# FAM120A, Family with sequence similarity 120A, Equus caballus [A0A3Q2HID9]

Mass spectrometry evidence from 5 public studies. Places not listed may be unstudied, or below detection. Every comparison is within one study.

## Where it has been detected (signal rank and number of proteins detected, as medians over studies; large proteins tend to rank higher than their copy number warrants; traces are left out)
• left atrium [#910 of 3800 (2 studies, 280 to 1500)]
• left ventricle [#890 of 3600 (2 studies, 290 to 1500)]
• right atrium [#950 of 3900 (2 studies, 310 to 1600)]
• right ventricle [#1600 of 4600 (1 study)]
• articular cartilage [#1600 of 3000 (1 study)]
• deep digital flexor tendon [#2100 of 3900 (1 study)]
• myofibroblasts [#2000 of 3200 (1 study)]
• superficial digital flexor tendon [#2600 of 4600 (1 study)]
• common digital extensor tendon [#2500 of 3800 (1 study)]